Proline rich 15 (Prr15), Rattus norvegicus

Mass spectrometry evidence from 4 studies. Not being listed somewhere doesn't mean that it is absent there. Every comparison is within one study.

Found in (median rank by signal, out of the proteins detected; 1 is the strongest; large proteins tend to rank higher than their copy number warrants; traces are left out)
- kidney tubules  #2400 of 5900 (1 study)
- kidney  #3400 of 7600 (2 studies, 2000 to 4900)
- testis  #3500 of 5600 (1 study)
- glomerulus  #4200 of 6200 (1 study)

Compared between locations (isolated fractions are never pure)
- tubules vs glomeruli, after ex vivo perifusion — Rattus norvegicus — 3.6-fold higher (n=3)